== RHTO_02888 (Uncharacterized protein), Rhodotorula toruloides ==

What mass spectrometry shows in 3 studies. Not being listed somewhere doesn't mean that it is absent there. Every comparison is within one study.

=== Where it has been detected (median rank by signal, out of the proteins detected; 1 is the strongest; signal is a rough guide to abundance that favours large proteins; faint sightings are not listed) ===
cultured cells | no. 250 of 2800 (3 studies, 140 to 310)

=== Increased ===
Rhodotorula toruloides cells grown on xylose in batch bioreactors; 120 h stationary phase vs 48 h exponential phase: 2x (n=3)
Rhodotorula toruloides cells grown on xylose in batch bioreactors; 168 h late stationary phase vs 48 h exponential phase: 2.2x (n=3)
Rhodotorula toruloides cells grown on xylose in batch bioreactors; adapted strain with 20 mmol/L H2O2 (171 h) vs parental strain without H2O2 (168 h), both in late stationary phase: 2.1x (n=3)